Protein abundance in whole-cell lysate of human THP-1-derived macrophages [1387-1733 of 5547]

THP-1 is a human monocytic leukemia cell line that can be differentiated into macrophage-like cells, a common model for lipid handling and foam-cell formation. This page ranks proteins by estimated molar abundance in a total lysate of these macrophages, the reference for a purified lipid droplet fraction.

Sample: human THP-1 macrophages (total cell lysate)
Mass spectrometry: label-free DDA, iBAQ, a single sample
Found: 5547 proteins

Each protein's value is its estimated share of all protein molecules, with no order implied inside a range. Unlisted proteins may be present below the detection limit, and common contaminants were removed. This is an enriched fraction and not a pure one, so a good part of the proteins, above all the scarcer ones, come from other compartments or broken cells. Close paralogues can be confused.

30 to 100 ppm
ABHD10
ABHD11
ABHD16A
ABRAXAS2
ACAD9
ACBD3
ACOT7
ACOT9
ACP2
ADISSP
ADRM1
AIF1
ALAD
ALCAM
ALDH16A1
ALDH1B1
ALG5
ANKRD44
AP1G1
AP3D1
API5
ARF5
ARHGAP18
ARHGAP4
ARHGAP45
ARHGEF1
ARRB1
ARRB2
ATG3
ATL3
ATP1B1
ATP6AP2
ATP6V0A1
ATP6V1D
ATXN10
ATXN2L
BPNT1
BST1
C11orf98
C1orf50
C5AR1
CARHSP1
CARS1
CBFB
CBX1
CCDC25
CCS
CD151
CD276
CD81
CDC5L
CELF1
CHMP1B
CHMP2A
CHTOP
CLCN7
CLINT1
CLPP
CMAS
CMTM3
CNP
COMMD9
COPS2
COPS4
COPS6
COPZ1
COX7C
CPNE2
CPVL
CREB1
CRTAP
CSNK2A1/CSNK2A3
CSNK2A2
CSTF1
CTBP1
CTSL
CUL2
CUTA
CXCL8
DCTN1
DCTN5
DCTPP1
DDX19A
DEK
DHCR24
DHCR7
DHRS4
DLAT
DNAJA1
DNAJC7
DNASE2
DNPEP
DOCK10
DOCK8
DR1
DRAP1
DRG1
DUT
DYNC1LI1
EEF1A2
EIF2A
EIF2AK2
EIF2B2
EIF3G
EIF5B
ELMO2
ENY2
EPB41L2
EPHX1
ERG28
ERGIC3
FADD
FAF2
FAH
FAM136A
FAM162A
FAM98B
FDFT1
FHL1
FKBP4
FKBP8
FLII
FMNL1
FNTA
FOCAD
FTH1
FUNDC2
GAMT
GCLC
GCN1
GGACT
GHITM
GLB1
GLRX5
GMPS
GNA13
GOLPH3
GORASP2
GPS1
GRN
GSS
GTF2I
HACD3
HDAC2
HDHD2
HDLBP
HGS
HIBADH
HIBCH
HMGB3
HMGCL
HMOX2
HNMT
HNRNPUL1
HTATIP2
IFT25
IGF2BP2
IPO9
IRGQ
ISOC1
ITPA
KCTD12
KDELR1
KLC1
KPNA1
KPNA4
KTN1
KYNU
LAMTOR4
LAPTM5
LARP1
LEMD2
LETM1
LPCAT2
LPP
LSM5
LTC4S
LUC7L3
MAN1A1
MAPK14
MCM2
MICAL1
MOGS
MPDU1
MPI
MRPL20
MRPL27
MRPS6
MRTFB
MT-CO1
MTA2
MTCH1
MTHFD1L
MYG1
MYL1/MYL3
NAA15
NAA50
NACA
NAGA
NCBP1
NCSTN
NDUFA10
NDUFA13
NDUFB1
NDUFB9
NDUFC2/NDUFC2-KCTD14
NDUFS3
NECAP2
NHP2
NIBAN1
NIFK
NIPSNAP1
NIPSNAP2
NIT2
NOMO1
NPLOC4
NRDC
NUP62
OAS3
ODAD3
OSGEP
P3H1
P4HA1
PAFAH1B3
PCNA
PCYOX1L
PECAM1
PGPEP1
PHF5A
PITRM1
PML
PMM2
PMPCA
PMPCB
POLR2H
PPIE
PPIL3
PPP1CB
PPP1R14B
PPP3R1
PPP5C
PRKACA
PRPF4
PRPF8
PRPS2
PTGR1
PTPN1
PTPN7
PTRHD1
RAB5B
RAB8B
RALA
RANGAP1
RAP2C
RBM4/RBM4B
RELA
RENBP
RMDN1
RPA3
RPE
RPRD1B
RPS27L
RPS4Y1
RRAGA/RRAGB
RRS1
RTRAF
RUFY1
RUNX3
RWDD1
SAP18
SASH3
SCAMP4
SCFD1
SDSL
SEC24C
SEC63
SEH1L
SERPINB6
SGTB
SH3KBP1
SKIC2
SLC67A1
SLTM
SMARCA5
SNRNP200
SNRNP40
SNTB1
SNX12
SPP1
SPR
SRP19
SRRT
SRSF11
SSR3
STAT3
STT3B
STX4
STXBP3
SWAP70
TBC1D9B
TBCB
TBL1XR1
TEX264
TGM2
THOP1
TIMM10
TIMM44
TIMM50
TIMP1
TM9SF2
TMED4
TMEM126A
TMEM70
TMPO
TMX3
TNFAIP2
TNFAIP8
TNS3
TOLLIP
TOR1A
TP53RK
TRAM1
TRIM33
TRMT10C
TRMT112
TTC1
TXNDC5
UAP1L1
UBA6
UBE2V2
UBLCP1
UCHL5
UFD1
UFL1
UGDH
UMPS
UPF1
UQCC2
USP7
VAMP7
VAV1
VPS25
VPS4B
WDR82
XRN2
YKT6
ZNF207